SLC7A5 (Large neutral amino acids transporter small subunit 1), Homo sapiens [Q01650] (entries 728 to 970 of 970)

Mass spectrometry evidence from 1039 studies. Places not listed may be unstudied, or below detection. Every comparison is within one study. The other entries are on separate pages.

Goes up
• BRAF inhibitor-resistant vs sensitive A375 cells [human A375 melanoma cells]: 2.7x (n=3)
• riboflavin-deficient vs 1 µM riboflavin medium, 144 h [human A375 melanoma cells]: 1.9x (n=5)
• CR-1-31-B (10 nM, 36 h) vs DMSO [human A375 melanoma cells]: 1.9x (n=4)
• CR-1-31-B (10 nM, 36 h) vs DMSO [BRAF-inhibitor-resistant human A375R melanoma cells selected with PLX4032]: 1.7x (n=4)
• BRAF-inhibitor-resistant A375R vs parental A375, both DMSO-treated [BRAF-inhibitor-resistant human A375R melanoma cells selected with PLX4032 vs human A375 melanoma cells]: 1.7x (n=4)
• LPS (24 h) vs untreated [differentiated polarized monolayers of human ARPE-19 cells]: 1.4x (n=3)
• EBV infection (2 days) vs uninfected [primary B cells isolated from human peripheral blood and cultured]: 3.7x (n=3)
• EBV infection (4 days) vs uninfected [primary B cells isolated from human peripheral blood and cultured]: 4.2x (n=3)
• EBV infection (7 days) vs uninfected [primary B cells isolated from human peripheral blood and cultured]: 3.3x (n=3)
• EBV infection (14 days) vs uninfected [primary B cells isolated from human peripheral blood and cultured]: 3.5x (n=3)
• EBV infection (28 days) vs uninfected [primary B cells isolated from human peripheral blood and cultured]: 3.7x (n=3)
• urban particulate matter (125 µg/mL, 24 h) vs unexposed [cytoplasmic fraction of human BEAS-2B bronchial epithelial cells]: 2.1x (n=3)
• ancestral SARS-CoV-2 (3 days) vs not infected [human Calu-3 lung adenocarcinoma cells]: 1.4x (n=3)
• alpha variant SARS-CoV-2 (3 days) vs not infected [human Calu-3 lung adenocarcinoma cells]: 1.4x (n=3)
• ancestral SARS-CoV-2 (7 days) vs UV-inactivated ancestral virus [human Calu-3 lung adenocarcinoma cells]: 1.4x (n=3)
• ancestral SARS-CoV-2 (7 days) vs not infected [human Calu-3 lung adenocarcinoma cells]: 1.5x (n=3)
• alpha variant SARS-CoV-2 (7 days) vs not infected [human Calu-3 lung adenocarcinoma cells]: 2.3x (n=3)
• 24 h after BCR stimulation vs before stimulation [primary chronic lymphocytic leukemia B cells from peripheral blood of patients, cultured ex vivo]: quantified only in 24 h (n=6)
• 48 h after BCR stimulation vs before stimulation [primary chronic lymphocytic leukemia B cells from peripheral blood of patients, cultured ex vivo]: quantified only in 48 h (n=6)
• 96 h after BCR stimulation vs before stimulation [primary chronic lymphocytic leukemia B cells from peripheral blood of patients, cultured ex vivo]: quantified only in 96 h (n=6)
• colon tumour vs non-tumour mucosa [extracellular vesicles isolated from the interstitium of human colon tissue]: 3.6x (n=10)
• colorectal cancer vs adenoma [colorectal carcinoma tissue vs colorectal adenoma tissue]: 1.8x (n=30)
• doxycycline-induced anti-PRSS35 shRNA vs anti-PRSS35 shRNA without doxycycline (DMSO) [extracellular matrix purified from cultured human dermal fibroblasts with inducible shRNA, treated with sorbitol]: 3.7x (n=3)
• GC7 vs untreated [human DU145 prostate cancer cells]: 1.7x (n=3)
• late basophilic stage vs proerythroblast/early basophilic stage [FACS-sorted erythroid cells from in vitro differentiation of human CD34+ hematopoietic stem and progenitor cells]: 1.8x (n=4)
• polychromatophilic stage vs late basophilic stage [FACS-sorted erythroid cells from in vitro differentiation of human CD34+ hematopoietic stem and progenitor cells]: 1.9x (n=4)
• HSV-1 infection 36 h vs 0 h [human gingival fibroblasts cultured in vitro]: 1.7x (n=3)
• HSV-1 infection 48 h vs 0 h [human gingival fibroblasts cultured in vitro]: 1.8x (n=3)
• HSV-1 infection 72 h vs 0 h [human gingival fibroblasts cultured in vitro]: 1.8x (n=3)
• 5 µM FRB44 vs untreated [patient-derived GNS166 glioma stem cells cultured as adherent neural stem cell cultures]: 3.5x (n=4)
• 5 µM FRB56 vs untreated [patient-derived GNS166 glioma stem cells cultured as adherent neural stem cell cultures]: 2.7x (n=4)
• gefitinib-resistant HCC827/GR vs parental HCC827 [human HCC827 lung adenocarcinoma cells]: 1.9x (n=3)
• auranofin vs untreated control [human HCT116 colorectal carcinoma cells]: 2.6x (n=3)
• MRPS27 knockout vs wild type [human HEK293 cells]: 1.9x (n=4)
• ATP5MG-tFT expression vs no fusion protein [human HEK293 Flp-In T-REx cells]: quantified only in ATP5MG-tFT (n=4)
• GTPBP8 knockout vs wild type [mitochondria isolated from human HEK293 cells]: 2.2x (n=3)
• SDHA knockout vs control [human HEK293 cells]: 1.5x (n=3)
• hypoxia (1% O2, 1 week) vs normoxia (21% O2) [human HEK293 wild-type cells]: 4.6x (n=3)
• DMAC1 knockout vs wild type [human HEK293T cells]: 1.9x (n=3)
• NDUFA8 knockout vs wild type [human HEK293T cells]: 1.7x (n=3)
• NDUFAF4 knockout vs wild type [human HEK293T cells]: 1.8x (n=3)
• NDUFB3 knockout vs wild type [human HEK293T cells]: 2x (n=3); this study has 2 more such comparisons
• cysteine-free medium vs complete medium (24 h) [human HEK293T cells]: 1.5x (n=4)
• MG132 vs DMSO in complete medium [human HEK293T cells]: 2.5x (n=4)
• MG132 vs DMSO in cysteine-free medium [human HEK293T cells]: 1.8x (n=4)
• cysteine-free vs cysteine-containing medium, non-targeting siRNA [human HEK293T cells]: 2.7x (n=3)
• cysteine-free vs cysteine-containing medium, LRRC58 siRNA [human HEK293T cells]: 1.5x (n=3)
• LYSET knockout vs wild type [lysosomes purified from human HEK293T cells]: 4x (n=3)
• HNF4A DNA-binding domain deletion vs wild type, at day 9 [hepatic progenitor cells (day 9 of differentiation) derived from human embryonic stem cells]: 2.8x (n=4)
• HNF4A SUMO consensus motif mutant (K365R, D367A) vs wild type, at day 9 [hepatic progenitor cells (day 9 of differentiation) derived from human embryonic stem cells]: 1.5x (n=4)
• HNF4A DNA-binding domain deletion vs wild type, at day 16 [immature hepatocytes (day 16 of differentiation) derived from human embryonic stem cells]: 2.8x (n=4)
• simvastatin (25 µM, 48 h) vs vehicle control [human HepG2 cells]: 2.6x (n=3, technical repeats)
• HCMV infection (72 h) vs mock, in ZAP knockout cells [human HFF-1 foreskin fibroblasts]: 1.7x (n=4)
• CD44 siRNA knockdown vs control [human Hs578T breast cancer cells]: 1.5x (n=3)
• 50 µM mitragynine (24 h) vs DMSO vehicle [human HT-29 colorectal adenocarcinoma cells]: 1.6x (n=5)
• 10 µM DUBTAC A1 (48 h) vs DMSO [human Huh7 cells]: 1.6x (n=3)
• serum starvation (0.01% FBS, 1 day) vs complete medium [proliferative early-passage human IMR90 lung fibroblasts]: 1.7x (n=3)
• hydrogen peroxide (2 h, lysed 24 h later) vs untreated [proliferative early-passage human IMR90 lung fibroblasts]: 1.8x (n=3)
• day 7 of neuronal induction vs undifferentiated iPSCs [human iPSC-derived cells carrying doxycycline-inducible NGN2, cultured feeder-free]: 1.7x (n=3)
• day 14 of neuronal induction vs undifferentiated iPSCs [human iPSC-derived cells carrying doxycycline-inducible NGN2, cultured feeder-free]: 2.6x (n=3)
• iPSC 201B7 vs parental dermal fibroblasts [human induced pluripotent stem cells 201B7 vs human dermal fibroblasts HDF1388 in culture]: 3x (n=3)
• pro-fibrotic conditions (no bFGF, higher seeding density) vs control (bFGF) [decellularized extracellular matrix deposited by iPSC-derived cardiac fibroblasts]: 2.3x (n=3)
• passage 0 vs day 17 of differentiation [human induced pluripotent stem cells differentiated into keratinocytes in culture]: 1.7x (n=5)
• day 28 of neuronal differentiation vs undifferentiated iPSCs [human KOLF2.1J iPSCs differentiated into neurons in culture]: 1.5x (n=5)
• day 4 of differentiation vs day 0 iPSCs [human Ff-I01 iPSCs differentiated into hepatocyte-like cells in 2D culture]: 13x (n=2)
• day 7 of differentiation vs day 0 iPSCs [human Ff-I01 iPSCs differentiated into hepatocyte-like cells in 2D culture]: 14x (n=3)
• day 9 of differentiation vs day 0 iPSCs [human Ff-I01 iPSCs differentiated into hepatocyte-like cells in 2D culture]: 15x (n=3)
• day 11 of differentiation vs day 0 iPSCs [human Ff-I01 iPSCs differentiated into hepatocyte-like cells in 2D culture]: 18x (n=3); this study has 3 more such comparisons
• chronic BRAF-inhibitor resistant vs parental, both DMSO-treated [human K029A melanoma cells]: 2.3x (n=3)
• LIN28A shRNA knockdown vs scrambled shRNA [human imatinib-resistant ImR K562 cells transduced with shRNA]: 1.4x (n=3)
• differentiation day 4 (96 h) vs proliferating myoblasts (day -1) [immortalized human KM155C25 skeletal muscle satellite cells]: 1.4x (n=3)
• lung tumor vs normal tumor-adjacent tissue [lung tissue of non-small cell lung cancer patients]: 5.3x (n=25)
• squamous cell carcinoma vs adenocarcinoma [early-stage non-small cell lung cancer tumours]: 1.3x (n=32)
• TGF-β1 vs untreated [human LX-2 hepatic stellate cell line lysates]: 1.7x (n=6)
• stimulation (anti-CD3/CD28, IL-12, IL-18, 18 h) vs IL-2 only [IL-2 expanded human MAIT cells isolated from blood and cultured]: 1.6x (n=4)
• co-culture with MDA-MB-231 cells (24 h, Transwell) vs culture alone [human MCF7 breast cancer cells]: 1.6x (n=3)
• miR-200c knockout vs wild type, both treated with 5 µM doxorubicin for 6 h [human MCF7 breast cancer cells]: 2.7x (n=3)
• ruxolitinib vs untreated, both in hypoxia (1% O2) [mitochondria isolated from human MCF-7 cells]: 1.6x
• palbociclib (7 days) vs DMSO, in serum-containing medium [human MDA-MB-231 breast cancer cells]: 1.9x (n=2)
• palbociclib (7 days) vs DMSO, serum-free medium for the last 24 h [human MDA-MB-231 breast cancer cells]: 1.8x (n=3)
• TR-57 (150 nM, 48 h) vs DMSO vehicle [human MDA-MB-231 triple-negative breast cancer cells]: 2.4x (n=11)
• JPH203 vs untreated [human MIA PaCa-2 pancreatic cancer cells]: 1.7x (n=3)
• BCL2 inhibitor (72 h) vs DMSO [human high-grade serous ovarian cancer cells]: 2.3x (n=3)
• RMC-7977 (168 h) vs DMSO [human PANC-1 pancreatic cancer cells]: 2.2x (n=3)
• long-term zinc treatment vs untreated [human PC-3 prostate cancer cells]: 1.9x (n=3)
• compound T (48 h) vs DMSO [human PC3 cells]: 1.8x (n=3)
• doxycycline-induced EWSR1-FLI1 knockdown vs untreated [human RD-ES Ewing sarcoma cells with doxycycline-inducible EWSR1-FLI1 shRNA]: 1.6x (n=3)
• day 8 vs day 0 of neuronal induction, 3D culture [human ReNcell neural stem cells differentiated into neurons]: 1.4x (n=2)
• day 18 vs day 0 of neuronal induction, 3D culture [human ReNcell neural stem cells differentiated into neurons]: 1.5x (n=2)
• palbociclib alone (enlarged) vs palbociclib plus Torin1 for 6 days [human RPE1 cells arrested in G1 with palbociclib]: 1.9x (n=3)
• 10 µM TBBPA vs DMSO (8 days) [in vitro differentiated human SGBS adipocytes]: 3.2x (n=4)
• 10 µM TCBPA vs DMSO (8 days) [in vitro differentiated human SGBS adipocytes]: 1.9x (n=4)
• differentiation for 10 days vs undifferentiated, wild type [human SH-SY5Y neuroblastoma cells]: 7.5x (n=3)
• FB23-2 (8 µM, 24 h) vs DMSO [patient-derived SU-DIPGXIII diffuse midline glioma cells]: 1.7x (n=3)
• chronic vs acute stimulation at day 6 [in vitro stimulated primary human T cells]: 4.8x (n=3)
• chronic vs acute stimulation at day 8 [in vitro stimulated primary human T cells]: 7.8x (n=3)
• TNF plus cycloheximide (4 h) vs before treatment [culture supernatant of human THP-1 cells]: 3.9x (n=4)
• TNF plus cycloheximide (24 h) vs before treatment [culture supernatant of human THP-1 cells]: 3.1x (n=4)
• U266 EVs vs MM.1s EVs [extracellular vesicles from human U266 multiple myeloma cells vs extracellular vesicles from human MM.1s multiple myeloma cells]: 3.6x (n=3)
• Nutlin-3a (24 h) vs DMSO, in RFX7 knock-out cells [human U2OS osteosarcoma cells]: 2x (n=10)
• MS chronic inactive lesion vs control white matter [laser-microdissected formalin-fixed post-mortem human brain tissue]: 4.6x (n=3)

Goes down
• 22Rv1 prostate cancer cells vs benign RWPE-1 cells, both in MEM [human 22Rv1 prostate cancer cells vs human RWPE-1 benign prostate epithelial cells]: 5x (n=3)
• gemcitabine (20 nM, 24 h) vs untreated [human A375 melanoma cells]: 1.6x (n=3)
• MDM2 knockout vs non-targeting control, both infected with SARS-CoV-2 [human A549 lung adenocarcinoma cells expressing ACE2 and H2B-mRFP, infected with SARS-CoV-2]: 1.5x (n=4)
• doxycycline-induced EWSR1-FLI1 knockdown vs untreated [human A673 Ewing sarcoma cells with doxycycline-inducible EWSR1-FLI1 shRNA]: 1.8x (n=3)
• SARS-CoV-2 infection vs mock [primary human brain astrocytes cultured from healthy cortical tissue]: 2.3x (n=3)
• HIV-1 and SARS-CoV-2 co-infection vs mock [primary human brain astrocytes cultured from healthy cortical tissue]: 2.6x (n=3)
• adipogenic differentiation (14 days) vs undifferentiated [human bone marrow-derived mesenchymal stromal cells expanded in culture]: 4.5x (n=5)
• BT-549 triple-negative breast cancer cells vs non-tumorigenic MCF-10A cells [human BT-549 breast cancer cells vs human MCF-10A breast epithelial cells]: 3.9x (n=9)
• ERRα shRNA knockdown vs control shRNA [human Caki-1 clear cell renal carcinoma cells]: 4.4x (n=3)
• day 43 vs day 0 of differentiation [human cerebral organoids derived from stem cells]: 1.4x (n=4)
• cortical organoids (IDMA medium) vs undifferentiated iPSCs [10-week cortical organoids differentiated from human induced pluripotent stem cells vs human induced pluripotent stem cells (UCLiOO017-A-1 line)]: 1.5x (n=3)
• Plasmax vs EMEM culture medium [human CRL-1620 brain cancer cells]: 2.7x (n=3)
• conversion into adipocyte-like cells vs non-converted fibroblasts [normal human dermal fibroblasts cultured in vitro]: quantified only in Fibroblasts (n=6)
• 60 days of differentiation vs undifferentiated stem cells [human neocortex-derived neuroepithelial stem cell cultures]: 2.3x (n=3)
• 90 days of differentiation vs undifferentiated stem cells [human neocortex-derived neuroepithelial stem cell cultures]: 1.8x (n=3)
• 120 days of differentiation vs undifferentiated stem cells [human neocortex-derived neuroepithelial stem cell cultures]: 4.1x (n=2)
• rosiglitazone vs solvent control [adipocytes differentiated in culture from stromal vascular fraction cells of human subcutaneous adipose tissue]: 3.6x (n=7)
• embryoid bodies vs iPSCs [embryoid bodies differentiated from human hi12 iPSCs vs human hi12 induced pluripotent stem cells]: 2.4x (n=3)
• embryoid body differentiation vs undifferentiated stem cells [embryoid bodies differentiated from human H9 embryonic stem cells vs human H9 embryonic stem cells]: 1.8x (n=3)
• Barrett's esophagus vs normal esophagus [esophageal biopsies from humans]: 2.7x (n=5)
• YRDC knockdown vs control knockdown, both in high threonine medium [human GSC456 glioblastoma stem cells]: 1.8x (n=4)
• ADAM12S overexpression vs ZsGreen control [human H1688 small cell lung cancer cells stably expressing ZsGreen]: 2.2x (n=3)
• CSC-enriched spheroids in serum-free 3D culture vs adherent parental cells in serum-containing medium [human HCT116 colorectal cancer cells]: 1.6x (n=3)
• alternative oxidase expression vs none, in COX6B1 knockout cells [human HEK293 cells]: 2.5x (n=3, technical repeats)
• COX6B1 knockout vs wild type [human HEK293 cells]: 1.5x (n=3)
• AOX expression in COX6B1 knockout vs COX6B1 knockout [human HEK293 cells]: 2.6x (n=3)
• ATP5F1B knockout vs wild type [human HEK293 cells]: 2.1x (n=3)
• ATPAF1, ATPAF2 and FMC1 triple knockout vs wild type [mitoplasts from human HEK293 cells]: 1.7x (n=2)
• chronic heat stress 39 °C for 4 days vs 37 °C, wild type [human HEK293T cells]: 2.7x (n=3)
• chronic heat stress 39 °C for 1 day vs 37 °C, Hsp90α knockout [human HEK293T cells]: 1.5x (n=3)
• chronic heat stress 39 °C for 4 days vs 37 °C, Hsp90α knockout [human HEK293T cells]: 2.9x (n=3)
• chronic heat stress 39 °C for 4 days vs 37 °C, Hsp90β knockout [human HEK293T cells]: 2x (n=3)
• day 20 of HC3X differentiation vs day 0 undifferentiated [human induced pluripotent stem cells undergoing hepatogenic differentiation]: 3.4x (n=4)
• venetoclax-azacitidine resistant subline vs parental [human HL-60 acute myeloid leukemia cells]: 3.2x (n=4)
• miR-940 overexpression vs control pre-miR transfection [human HT-1080 fibrosarcoma cells]: 2x (n=4)
• PSTK knockout vs wild type [human HT-1080 cells]: 1.9x (n=5)
• day 2 vs day 0 of neuronal differentiation [H9 human embryonic stem cells differentiating into induced neurons by NGN2 induction]: 1.5x (n=2)
• day 4 vs day 0 of neuronal differentiation [H9 human embryonic stem cells differentiating into induced neurons by NGN2 induction]: 2.1x (n=2)
• day 6 vs day 0 of neuronal differentiation [H9 human embryonic stem cells differentiating into induced neurons by NGN2 induction]: 2x (n=2)
• day 8 vs day 0 of neuronal differentiation [H9 human embryonic stem cells differentiating into induced neurons by NGN2 induction]: 2.5x (n=2); this study has 2 more such comparisons
• day 3 of neuronal differentiation vs undifferentiated iPSCs [human KOLF2.1J iPSCs differentiated into neurons in culture]: 1.6x (n=5)
• HSV-1 (MOI 1, 5 days) vs mock infection [human iPSC-derived (KOLF2.1J) neurons differentiated for 21 days]: 1.7x (n=3)
• basal-out suspension culture vs Matrigel culture, both in differentiation medium for 6 days [human jejunal enteroids derived from adult stem cells]: 3.4x (n=4)
• apical-out suspension culture vs Matrigel culture, both in differentiation medium for 6 days [human jejunal enteroids derived from adult stem cells]: 4.1x (n=4)
• erdafitinib-resistant vs parental [human JMSU1 bladder cancer cells]: 1.9x (n=3)
• LNCaP prostate cancer cells vs benign RWPE-1 cells, both in MEM [human LNCaP prostate cancer cells vs human RWPE-1 benign prostate epithelial cells]: 42x (n=3)
• day 15 of differentiation vs day 0, wild type [human LUHMES cells differentiated towards neurons in culture]: 3.4x (n=3)
• CL1-5 cell line vs CL1-0 cell line [membrane proteins from human lung adenocarcinoma cell lines]: 10x (n=3)
• TGF-β1 (10 days) vs untreated [human MCF10A cells]: 2.8x (n=2)
• long-term estrogen-deprived (LTED) vs parental, both serum-starved and unstimulated [human MCF7 breast cancer cells]: 3.3x (n=3)
• tamoxifen-resistant (TAMR) vs parental, both serum-starved and unstimulated [human MCF7 breast cancer cells]: 6x (n=3)
• long-term estrogen-deprived (LTED) cells in their own estrogen-free medium vs parental cells in normal medium [human MCF7 breast cancer cells]: 3.2x (n=3)
• tamoxifen-resistant (TAMR) cells with 4-hydroxytamoxifen vs parental cells in normal medium [human MCF7 breast cancer cells]: 7.4x (n=3)
• long-term estrogen deprivation vs parental regular medium [human MCF7 breast cancer cells]: 4x (n=3)
• MDA-MB-231 triple-negative breast cancer cells vs non-tumorigenic MCF-10A cells [human MDA-MB-231 breast cancer cells vs human MCF-10A breast epithelial cells]: 3.8x (n=9)
• radioresistant vs parental (radiosensitive) [human MDA-MB-231 triple-negative breast cancer cells]: 2.9x (n=3)
• JPH203 plus MK-2206 vs JPH203 alone [human MIA PaCa-2 pancreatic cancer cells]: 1.3x (n=3)
• 0.5 µM azacytidine vs untreated [human MOLM-13 acute myeloid leukemia cells]: 2x (n=4)
• 100 nM crenolanib vs DMSO control [human MOLM-14 acute myeloid leukemia cells]: 1.7x (n=3)
• crenolanib plus HPI-1 combination vs DMSO control [human MOLM-14 acute myeloid leukemia cells]: 1.7x (n=3)
• interferon gamma (M1 polarisation) vs M-CSF-only control [surface proteins of human monocyte-derived macrophages differentiated in culture from CD14+ blood monocytes]: 2.8x (n=2)
• interleukin-4 (M2a polarisation) vs M-CSF-only control [surface proteins of human monocyte-derived macrophages differentiated in culture from CD14+ blood monocytes]: 2.2x (n=2)
• extracellular ORF8 (48 h) vs mock [human monocyte-derived M1 macrophages (M-CSF differentiated, then LPS and IFN-γ for 2 days)]: 1.8x (n=3)
• differentiation time point 10 vs time point 1 [human iPSC-derived patterned motor neurons]: 4.4x (n=2)
• day 10 vs day 1 of differentiation, without IGF1 [primary human myotubes differentiated in culture from skeletal muscle myoblasts in serum-free medium]: 1.6x (n=4)
• day 10 vs day 1 of differentiation, with IGF1 [primary human myotubes differentiated in culture from skeletal muscle myoblasts in serum-free medium]: 1.8x (n=4)
• day 21 neural stem cells vs day 0 iPSCs [3D neural stem cell spheroids derived from human SBAD2 iPSCs by neural induction vs human SBAD2 induced pluripotent stem cells]: 6.7x (n=5)
• 5 uM brequinar (7 days) vs DMSO [human PaTu-8902 pancreatic cancer cells]: 1.3x (n=3)
• PC3 prostate cancer cells vs benign RWPE-1 cells, both in MEM [human PC3 prostate cancer cells vs human RWPE-1 benign prostate epithelial cells]: 11x (n=3)
• doxycycline-induced EWSR1-FLI1 knockdown vs untreated [human POE Ewing sarcoma cells with doxycycline-inducible EWSR1-FLI1 shRNA]: 2.7x (n=3)
• day 8 vs day 0 of neuronal induction, 2D culture [human ReNcell neural stem cells differentiated into neurons]: 1.9x (n=2)
• 12 h after enzymatic dissociation vs undissociated monolayer [human induced pluripotent stem cell-derived retinal pigment epithelium monolayers]: 1.6x (n=3)
• 48 h after enzymatic dissociation vs undissociated monolayer [human induced pluripotent stem cell-derived retinal pigment epithelium monolayers]: 1.5x (n=3)
• 10 µM TBBPS vs DMSO (8 days) [in vitro differentiated human SGBS adipocytes]: 1.7x (n=4)
• 10 µM TCBPS vs DMSO (8 days) [in vitro differentiated human SGBS adipocytes]: 1.6x (n=4)
• differentiated vs undifferentiated, wild type [human SH-SY5Y neuroblastoma cells]: 2.2x (n=3)
• ST8Sia2 siRNA silencing vs transfection reagent alone, both infected with T. cruzi [human SH-SY5Y neuroblastoma cells infected with Trypanosoma cruzi]: 1.9x (n=3)
• retinoic acid then retinoic acid plus TPA in 3% FBS for 6 days vs undifferentiated [human SH-SY5Y neuroblastoma cells]: 1.7x (n=3)
• 4 days vs 0 min of differentiation [human pluripotent stem cells differentiating into cerebral organoids]: 1.3x (n=4)
• SW620 vs SW480 cells [human SW620 colorectal adenocarcinoma cells vs human SW480 colorectal adenocarcinoma cells]: 1.5x (n=3)
• doxycycline-induced EWSR1-FLI1 knockdown vs untreated [human TC-32 Ewing sarcoma cells with doxycycline-inducible EWSR1-FLI1 shRNA]: 1.5x (n=3)
• PMA-differentiated M0 macrophages vs undifferentiated THP-1 monocytes [PMA-differentiated human THP-1 macrophages vs human THP-1 cells]: 1.9x (n=3)
• 10 µM L41 (72 h) vs untreated [human U251 glioblastoma cells]: 1.5x (n=3)
• prostratin vs untreated [human U937 promonocytic cells]: 1.6x (n=3)
• DON plus prostratin vs untreated [human U937 promonocytic cells]: 1.8x (n=3)

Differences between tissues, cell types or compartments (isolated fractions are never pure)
• immune-enriched vs tumor-enriched cellular neighborhood [archival FFPE triple-negative breast cancer tissue, laser-microdissected cellular neighborhoods]: 3.9x lower (n=4)
• P1 subpopulation vs unfractionated bulk sEVs [Homo sapiens cardiac progenitor cells extracellular vesicles]: 5.7x higher (n=4)
• P1 vs P2 subpopulation [small extracellular vesicles from human cardiac progenitor cell cultures, SEC-separated]: 28x higher (n=4)
• membrane/organelle fraction vs cytosol, resting cells [Homo sapiens CD4+ T cells]: 4.8x higher (n=3)
• isolated cerebral vessels vs bulk cortical tissue [cortical brain tissue of healthy adult humans]: 6.3x higher (n=4)
• cultured fibroblasts vs cultured keratinocytes [Homo sapiens]: 20x lower (n=5)
• exomeres vs extracellular vesicle pellet, 2D culture [conditioned medium of human DiFi colorectal cancer cells]: quantified only in EV pellet 2D (n=3)
• supermeres vs extracellular vesicle pellet, 2D culture [conditioned medium of human DiFi colorectal cancer cells]: quantified only in EV pellet 2D (n=3)
• fibroblasts vs embryonic stem cells [Homo sapiens]: 6.8x lower (n=3)
• fibroblasts vs iPSCs [Homo sapiens]: 2x lower (n=3)
• foreskin fibroblasts vs H9 embryonic stem cells [Homo sapiens]: 1.6x lower (n=3)
• foreskin fibroblasts vs HS980 embryonic stem cells [Homo sapiens]: 1.4x lower (n=3)
• nuclear vs cytoplasmic fraction, mock-infected [Homo sapiens foreskin fibroblasts]: 2x lower (n=3)
• HBMEC/ciB vs hCMEC/D3 plasma membrane [Homo sapiens plasma membrane]: 3.4x lower (n=3)
• plasma membrane vs crude membrane in hCMEC/D3 cells [Homo sapiens hCMEC/D3 cells]: 2.1x higher (n=3)
• immortalized HCMEC/D3 cells vs primary HBMVEC [Homo sapiens]: 5.7x higher (n=3)
• hepatic stellate cells vs hepatocytes [Homo sapiens]: quantified only in Stellate cells (n=3)
• HLE cells vs PH5CH hepatocytes [Homo sapiens]: 5.1x lower (n=3)
• HT-29 cells vs iPSCs [Homo sapiens]: 2.4x lower (n=3)
• HUVECs vs iPSCs [Homo sapiens]: 14x lower (n=3)
• hiPS cells vs HEK293 cells, both carrying inducible KRAB-dCas9 [Homo sapiens]: 3.7x higher (n=3)
• neurites vs somata, wild-type ZNF804A [Homo sapiens iPSC-derived cortical neurons]: 1.8x higher (n=5)
• 100,000 g pellet vs 10,000 g pellet [extracellular vesicles from conditioned medium of human Jurkat cells]: 2.1x higher (n=3)
• KURAMOCHI vs NIHOVCAR3 cells [Homo sapiens]: 4x lower (n=6)
• KURAMOCHI vs CAOV3 cells [Homo sapiens]: 8.5x lower (n=6)
• CD44-negative GLAST-negative oligodendrocyte-like cells vs CD44-positive GLAST-positive astrocyte-like cells [sorted cells of the IDH1-mutant astrocytoma-derived line LGG275 after growth factor withdrawal]: 1.5x lower (n=3)
• MoVes vs small EVs [extracellular vesicles from human MDA-MB-231 breast cancer cells]: 1.9x higher (n=3)
• nucleus vs whole cell input [human neural stem cells]: 1.5x higher (n=4)
• nucleus vs cytosol [human neural stem cells]: 2.1x higher (n=4)
• ductal organoids vs exocrine tissue [Homo sapiens]: quantified only in Ductal organoids (n=2)
• islets vs exocrine tissue, non-pregnant [Homo sapiens]: 2.4x higher (n=6)
• PC3 vs 22RV1 cells, both vehicle controls in full medium [Homo sapiens]: 2.1x lower (n=2)
• RKO cells vs iPSCs [Homo sapiens]: 2.1x lower (n=3)
• RS4;11 B-ALL cells vs EBV B lymphoblastoid cells [Homo sapiens cell surface]: 2.8x higher (n=3)
• small extracellular vesicles vs cell lysate [human SW480 colorectal cancer cells]: 13x higher (n=3)
• large extracellular vesicles vs cell lysate [human SW480 colorectal cancer cells]: 13x higher (n=3)
• small membrane-bound remnants vs cell lysate [human SW480 colorectal cancer cells]: 6.5x higher (n=3)
• small extracellular vesicles vs cell lysate [human SW620 colorectal cancer cells]: 6.1x higher (n=3)
• large extracellular vesicles vs cell lysate [human SW620 colorectal cancer cells]: 6.4x higher (n=3)
• small membrane-bound remnants vs cell lysate [human SW620 colorectal cancer cells]: 3.9x higher (n=3)
• fibroblast-like synoviocytes vs mesenchymal stromal cells [Homo sapiens]: 11x lower (n=5)
• extracellular vesicles vs whole cell lysate [Homo sapiens trophectoderm stem cells]: 7.6x higher (n=6)
• white matter vs cortex in control brain [laser-microdissected formalin-fixed post-mortem human brain tissue]: 2.3x lower (n=3)
• ZR-75 exosomes vs MCF7 exosomes [Homo sapiens extracellular vesicles]: 6.1x higher (n=4)

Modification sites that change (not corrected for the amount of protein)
• K19 ubiquitination (GlyGly-Lys) (Q01650): SARS-CoV-2 infection (24 h) vs mock [human A549-ACE2 cells]: 3.2x higher (n=4)
• K25 ubiquitination (GlyGly-Lys) (Q01650): SARS-CoV-2 infection (24 h) vs mock [human A549-ACE2 cells]: 7.9x lower (n=4)
• K30 ubiquitination (GlyGly-Lys) (Q01650): SARS-CoV-2 infection (24 h) vs mock [human A549-ACE2 cells]: 2.6x higher (n=4)
• S31 phosphorylation (Q01650): activation for 6 h vs unstimulated [human Jurkat T cells]: 2.1x higher (n=3)
• S31 phosphorylation (Q01650): long-term estrogen-deprived (LTED) vs parental, both serum-starved and unstimulated [human MCF7 breast cancer cells]: 4.1x lower (n=3)
• S35 phosphorylation (Q01650): hypoxia and glucose deprivation vs normoxia and glucose-replete [human 5637 bladder cancer cells]: 1.6x higher (n=3)
• S35 phosphorylation (Q01650): long-term oestrogen deprivation (LTED) vs estradiol-supplemented wild type [human MCF7 breast cancer cells]: 4.8x lower (n=3)
• S35 phosphorylation (Q01650): long-term estrogen-deprived (LTED) vs parental, both serum-starved and unstimulated [human MCF7 breast cancer cells]: 20x lower (n=3)
• S35 phosphorylation (Q01650): tamoxifen-resistant (TAMR) vs parental, both serum-starved and unstimulated [human MCF7 breast cancer cells]: 10x lower (n=3)
• S35 phosphorylation (Q01650): DYRK1A(WT)-SFB overexpression vs parental [human RPE-1 retinal pigment epithelial cells]: 3.1x higher (n=4)
• S35 phosphorylation (Q01650): kinase-dead DYRK1A(K188R)-SFB vs wild-type DYRK1A-SFB overexpression [human RPE-1 retinal pigment epithelial cells]: 3.1x lower (n=4)
• T45 phosphorylation (Q01650): DYRK1A(WT)-SFB overexpression vs parental [human RPE-1 retinal pigment epithelial cells]: 2.3x higher (n=4)
• T45 phosphorylation (Q01650): kinase-dead DYRK1A(K188R)-SFB vs wild-type DYRK1A-SFB overexpression [human RPE-1 retinal pigment epithelial cells]: 2.6x lower (n=4)